Title: Drosophila melanogaster ClpX, Caseinolytic protease chaperone subunit, isoform C

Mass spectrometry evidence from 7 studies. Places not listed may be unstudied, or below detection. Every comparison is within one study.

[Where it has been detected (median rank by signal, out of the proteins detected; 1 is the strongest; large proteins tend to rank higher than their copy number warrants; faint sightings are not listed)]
* testis  no. 750 of 5700 (1 study)
* flight muscle  no. 750 of 2200 (1 study)
* larva  no. 1500 of 5100 (2 studies, 1400 to 1500)
* prepupa  no. 2000 of 6900 (1 study)
* head  no. 1900 of 5100 (2 studies, 1600 to 2200)

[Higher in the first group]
* P. entomophila infection (6 h) vs uninfected — dissected guts of adult male Drosophila melanogaster — 1.5x (n=5)
* P. entomophila infection (16 h) vs uninfected — dissected guts of adult female Drosophila melanogaster — 1.5x (n=5)